## C4B63_75g59, 40S ribosomal protein S6, Trypanosoma cruzi

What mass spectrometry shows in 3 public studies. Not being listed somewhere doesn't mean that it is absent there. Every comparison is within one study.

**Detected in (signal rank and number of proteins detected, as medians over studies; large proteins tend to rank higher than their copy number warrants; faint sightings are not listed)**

trypomastigotes | #76 of 2300 (1 study)
cultured cells (Trypanosoma cruzi with Rattus norvegicus) | #470 of 3100 (1 study)
cultured cells | #540 of 3200 (1 study)

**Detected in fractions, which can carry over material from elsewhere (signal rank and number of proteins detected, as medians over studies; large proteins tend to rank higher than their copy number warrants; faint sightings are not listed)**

cultured cells, soluble fraction | #250 of 2000 (1 study)

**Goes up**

Trypanosoma cruzi Sylvio X10 cell culture-derived trypomastigotes from infected H9-C2 cardiomyocyte cultures vs Trypanosoma cruzi Sylvio X10 epimastigotes from axenic culture | cell-derived trypomastigotes vs epimastigotes | 3.6× (n=4)

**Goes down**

Trypanosoma cruzi Sylvio X10 metacyclic trypomastigotes purified from culture vs Trypanosoma cruzi Sylvio X10 epimastigotes from axenic culture | metacyclic trypomastigotes vs epimastigotes | 2.4× (n=4)